# EIF3L – Eukaryotic translation initiation factor 3 subunit L in Equus caballus

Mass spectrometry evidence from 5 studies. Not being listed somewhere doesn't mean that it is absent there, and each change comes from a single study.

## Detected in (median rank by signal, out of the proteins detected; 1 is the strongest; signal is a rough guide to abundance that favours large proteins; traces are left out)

• myofibroblasts	rank 650 of 3200 (1 study)
• endometrium	rank 850 of 2000 (1 study)
• right atrium	rank 1400 of 4800 (1 study)
• right ventricle	rank 1500 of 4600 (1 study)
• left atrium	rank 1500 of 4500 (1 study)
• left ventricle	rank 1600 of 4500 (1 study)
• deep digital flexor tendon	rank 2000 of 3900 (1 study)
• articular cartilage	rank 2000 of 3000 (1 study)
• superficial digital flexor tendon	rank 2500 of 4600 (1 study)
• common digital extensor tendon	rank 2300 of 3800 (1 study)